Mus musculus Gbe1 1,4-alpha-glucan-branching enzyme [Q9D6Y9] (entries 1 to 179 of 359)

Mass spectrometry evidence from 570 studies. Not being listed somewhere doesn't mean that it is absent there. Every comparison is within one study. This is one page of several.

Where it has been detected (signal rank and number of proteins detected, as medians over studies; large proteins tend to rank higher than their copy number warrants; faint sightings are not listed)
late 2-cell embryo [rank 230 of 5200 (2 studies, 160 to 300)]
late 1-cell embryo [rank 250 of 5200 (2 studies, 190 to 300)]
MII oocytes [rank 310 of 5200 (3 studies, 210 to 520)]
mini-oocytes [rank 340 of 6000 (1 study)]
nucleus pulposus [rank 350 of 4300 (1 study)]
brown adipose tissue [rank 340 of 3800 (12 studies, middle half 300 to 390)]
rectus femoris muscle [rank 300 of 2700 (1 study)]
soleus muscle [rank 360 of 3500 (8 studies, middle half 260 to 430)]
muscle-tendon junction [rank 360 of 3400 (1 study)]
liver [rank 430 of 4500 (95 studies, middle half 330 to 570)]
adipose tissue [rank 580 of 6500 (1 study)]
flexor digitorum brevis muscle [rank 300 of 1700 (1 study)]
germinal vesicle oocytes [rank 450 of 3800 (2 studies, 420 to 480)]
peritoneal macrophages [rank 620 of 6800 (1 study)]
full-grown oocytes [rank 430 of 3200 (2 studies, 390 to 470)]
gonadal adipose tissue [rank 610 of 6400 (1 study)]
lung fibroblasts [rank 650 of 7100 (1 study)]
diaphragm [rank 620 of 6100 (1 study)]
4-cell embryo [rank 340 of 1700 (4 studies, 250 to 500)]
oocytes [rank 450 of 2800 (6 studies, 260 to 1100)]
8-cell embryo [rank 370 of 1900 (4 studies, 260 to 520)]
peritoneal exudate cells [rank 600 of 4700 (1 study)]
subcutaneous white adipose tissue [rank 700 of 6100 (3 studies, 630 to 990)]
morula [rank 440 of 2400 (4 studies, 290 to 1100)]
extensor digitorum longus muscle [rank 550 of 3400 (2 studies, 390 to 710)]
skeletal muscle fibers [rank 390 of 1700 (2 studies, 270 to 510)]
primary hepatocytes [rank 670 of 4900 (2 studies, 430 to 920)]
heart infarct border zone [rank 540 of 2900 (1 study)]
tibialis anterior muscle [rank 450 of 1900 (4 studies, 290 to 920)]
tendon [rank 560 of 3000 (2 studies, 490 to 630)]
2-cell embryo [rank 460 of 1800 (2 studies, 400 to 520)]
1-cell embryo [rank 480 of 2000 (2 studies, 460 to 510)]
bone marrow neutrophils [rank 660 of 3700 (4 studies, 360 to 1300)]
hepatocytes [rank 690 of 3600 (6 studies, 340 to 2600)]
skeletal muscle [rank 690 of 3200 (16 studies, middle half 430 to 930)]
metaphase II oocytes [rank 490 of 1600 (1 study)]
B16 cells [rank 920 of 5600 (1 study)]
MH22a cells [rank 970 of 6300 (1 study)]
subcutaneous adipose tissue [rank 980 of 6200 (2 studies, 940 to 1000)]
right atrium [rank 920 of 5500 (2 studies, 900 to 940)]
gastrocnemius muscle [rank 700 of 3100 (6 studies, 330 to 1100)]
left ventricle [rank 880 of 4700 (6 studies, 730 to 940)]
quadriceps muscle [rank 730 of 3100 (3 studies, 300 to 1100)]
left atrium [rank 960 of 5300 (2 studies, 880 to 1100)]
right ventricle [rank 950 of 4800 (4 studies, 810 to 1100)]
heart left ventricle [rank 740 of 2900 (7 studies, 560 to 1600)]
blastocyst [rank 830 of 3600 (2 studies, 760 to 900)]
glomeruli [rank 1400 of 9700 (1 study)]
cancer-associated fibroblasts [rank 1100 of 5500 (1 study)]
BV-2 cells [rank 1100 of 6000 (5 studies, 910 to 3100)]
heart [rank 880 of 3700 (32 studies, middle half 690 to 1200)]
neural retina [rank 1200 of 6200 (2 studies, 740 to 1600)]
lung neutrophils [rank 950 of 4000 (2 studies, 360 to 1500)]
midbrain [rank 1100 of 5100 (1 study)]
visceral adipose tissue [rank 1200 of 6300 (2 studies, 1100 to 1300)]
epididymal white adipose tissue [rank 1000 of 4800 (5 studies, 910 to 1700)]
gonadal white adipose tissue [rank 490 of 1000 (1 study)]
bone marrow [rank 1200 of 6200 (3 studies, 850 to 2000)]
retina [rank 840 of 3100 (15 studies, middle half 690 to 1000)]
cardiomyocytes [rank 660 of 1800 (3 studies, 470 to 870)]
lung tumor [rank 1100 of 5000 (2 studies, 930 to 1300)]
Hoxb8-derived neutrophils [rank 1000 of 3900 (1 study)]
peripheral nerve [rank 920 of 2900 (1 study)]
forebrain [rank 1500 of 7600 (1 study)]
cardiac outflow tract [rank 1400 of 6200 (1 study)]
muscle [rank 1000 of 3500 (3 studies, 360 to 1200)]
thoracic aorta [rank 1600 of 7900 (1 study)]
AML cells [rank 1300 of 5600 (1 study)]
blood myeloid cells [rank 1400 of 6000 (1 study)]
cortical astrocytes [rank 1400 of 6500 (1 study)]
Y1 cells [rank 1100 of 3400 (1 study)]
peritoneal mast cells [rank 1300 of 4700 (1 study)]
RAW264.7 cells [rank 1400 of 5300 (3 studies, 680 to 2500)]
oocytes and preimplantation embryos [rank 970 of 2600 (1 study)]
LLC cells [rank 1400 of 5500 (1 study)]
bone marrow inflammatory monocytes [rank 1600 of 6700 (1 study)]
ML-1 cells [rank 1600 of 7000 (1 study)]
B16-F10 cells [rank 1700 of 7400 (1 study)]
cortical cultures [rank 1300 of 4200 (1 study)]
pericytes [rank 1400 of 5000 (1 study)]
triceps brachii muscle [rank 880 of 2000 (1 study)]
brain endothelial cells [rank 1300 of 4300 (5 studies, 1000 to 2100)]
gonadal white adipocytes [rank 1700 of 7600 (1 study)]
podocytes [rank 1500 of 5500 (2 studies, 1400 to 1500)]
kidney [rank 1500 of 5200 (22 studies, middle half 1200 to 1900)]
paw skin [rank 1700 of 6900 (2 studies, 1000 to 2400)]
synovial fluid [rank 920 of 2000 (1 study)]
cortico-hippocampal neurons [rank 1300 of 3800 (1 study)]
glomerulus [rank 1500 of 5100 (4 studies, 1300 to 2000)]
reprogrammed hepatocytes [rank 1300 of 3800 (1 study)]
nucleus accumbens [rank 1600 of 5400 (1 study)]
T cells [rank 1500 of 4500 (2 studies, 1000 to 1900)]
large intestine [rank 1900 of 7300 (1 study)]
preosteoclasts [rank 1600 of 5600 (1 study)]
lineage-negative bone marrow cells [rank 1400 of 4000 (1 study)]
cultured microglia [rank 1900 of 7000 (1 study)]
natural killer cells [rank 1600 of 4600 (1 study)]
lens fiber cells [rank 1100 of 2300 (1 study)]
lymph node T cells [rank 2000 of 7000 (1 study)]
submandibular gland [rank 1500 of 3900 (1 study)]
cortical cultures (Mus musculus with Human alphaherpesvirus 1) [rank 1500 of 4100 (1 study)]
lung [rank 1900 of 6000 (16 studies, middle half 1400 to 2300)]
Th2 cells [rank 2000 of 7200 (2 studies, 1800 to 2300)]
pancreatic islets [rank 2100 of 7200 (4 studies, 1000 to 2200)]
alveolar type 2 cells [rank 1500 of 3700 (1 study)]
dorsal root ganglion [rank 2200 of 7900 (3 studies, 1900 to 2900)]
sciatic nerve [rank 1900 of 5500 (6 studies, 910 to 2400)]
3T3-L1 adipocytes [rank 1200 of 2200 (1 study)]
forearm bone [rank 2100 of 6400 (1 study)]
bone marrow-derived macrophages (Mus musculus with Mycobacterium avium) [rank 1200 of 2100 (1 study)]
aorta [rank 1800 of 4400 (3 studies, 970 to 1900)]
stomach [rank 2300 of 7700 (3 studies, 1600 to 3000)]
pancreas [rank 2300 of 7400 (2 studies, 2100 to 2500)]
cytotoxic T cells [rank 2200 of 6700 (4 studies, 1700 to 2600)]
calvaria [rank 1800 of 4600 (1 study)]
thymus [rank 2400 of 7800 (3 studies, 2200 to 3300)]
olfactory bulb [rank 2000 of 5200 (2 studies, 1500 to 2400)]
naive CD4+ T cells [rank 1800 of 4200 (2 studies, 1600 to 2000)]
LM3 cells [rank 2100 of 5800 (1 study)]
blood plasma [rank 1400 of 2400 (1 study)]
kidney tubules [rank 2200 of 6100 (2 studies, 2000 to 2300)]
Th17 cells [rank 1900 of 4600 (2 studies, 1200 to 2600)]
microglia [rank 2200 of 6000 (9 studies, middle half 1900 to 2600)]
MIN6 cells [rank 2100 of 5600 (2 studies, 1800 to 2500)]
pelvis [rank 2200 of 6100 (1 study)]
kidney glomerulus [rank 2700 of 8800 (1 study)]
dentate gyrus [rank 1800 of 3800 (2 studies, 1700 to 2000)]
cerebrospinal fluid [rank 1500 of 2800 (1 study)]
hypothalamus [rank 2300 of 6200 (6 studies, 1600 to 3300)]
femur [rank 2300 of 6200 (1 study)]
Ba/F3 cells [rank 2200 of 5300 (2 studies, 910 to 3400)]
round spermatids [rank 2500 of 7000 (1 study)]
cerebral cortex [rank 2400 of 6300 (11 studies, middle half 1900 to 2800)]
γδT17 cells [rank 2300 of 6100 (1 study)]
striatum [rank 2300 of 5700 (7 studies, 1200 to 2900)]
spinal cord macrophages [rank 2800 of 8400 (1 study)]
bone marrow-derived macrophages [rank 2400 of 6100 (9 studies, middle half 1600 to 3000)]
immortalized bone marrow-derived macrophages [rank 2100 of 4400 (3 studies, 1700 to 3600)]
B cells [rank 2600 of 6800 (2 studies, 2200 to 2900)]
activated splenocytes [rank 2200 of 5000 (1 study)]
liver endothelial cells [rank 2000 of 4100 (1 study)]
mixed forebrain culture [rank 1800 of 3300 (1 study)]
colon [rank 2500 of 6100 (6 studies, 2100 to 4400)]
C2C12 cells [rank 2500 of 6100 (2 studies, 2300 to 2700)]
sublingual gland [rank 2000 of 3900 (1 study)]
brain [rank 2500 of 5800 (32 studies, middle half 2100 to 2700)]
blood progenitor cells [rank 2900 of 8300 (1 study)]
Hoxb8-derived macrophages [rank 2100 of 4300 (1 study)]
frontal cortex [rank 2400 of 5400 (2 studies, 2200 to 2600)]
superior mesenteric artery [rank 1600 of 2400 (1 study)]
CD4+ T cells [rank 2700 of 7100 (7 studies, 2000 to 3700)]
back skin [rank 2000 of 3600 (1 study)]
lens [rank 1800 of 3100 (2 studies, 1700 to 2000)]
muscle stem cells [rank 2500 of 5900 (2 studies, 1300 to 3800)]
astrocytes [rank 2700 of 6800 (2 studies, 2400 to 3100)]
liver sinusoidal endothelial cells [rank 2700 of 6500 (1 study)]
spleen [rank 2900 of 7500 (9 studies, middle half 1900 to 3200)]
glomerular endothelial cells [rank 2100 of 4000 (1 study)]
tenocytes [rank 2700 of 6200 (1 study)]
corpus callosum [rank 2400 of 5100 (2 studies, 1900 to 2900)]
cerebellum [rank 2700 of 6600 (5 studies, 2500 to 3300)]
neuroblastoma tumor [rank 3100 of 8200 (2 studies, 2400 to 3800)]
pancreatic epithelial cells [rank 2500 of 5400 (1 study)]
posterior presomitic mesoderm [rank 2900 of 7400 (1 study)]
primary myoblasts [rank 2700 of 6000 (1 study)]
neural stem cells [rank 2700 of 6200 (2 studies, 2400 to 3100)]
spermatocytes [rank 2900 of 7000 (1 study)]
cortex [rank 2900 of 6700 (1 study)]
activated B cells [rank 3100 of 7800 (2 studies, 2600 to 3600)]
thalamus [rank 3300 of 8800 (1 study)]
immortalized macrophages [rank 2500 of 4900 (1 study)]
IMG microglial cells [rank 3200 of 7700 (2 studies, 2900 to 3500)]
spleen T cells [rank 2100 of 3300 (1 study)]
hippocampus [rank 2700 of 5400 (22 studies, middle half 2200 to 2900)]
cecum [rank 2400 of 4200 (1 study)]
mesangial cells [rank 2200 of 3500 (1 study)]
fetal liver HSPCs [rank 2300 of 3800 (1 study)]
cortical thymic epithelial cells [rank 2000 of 2900 (1 study)]
BMA3.1A7 cells [rank 2800 of 5500 (1 study)]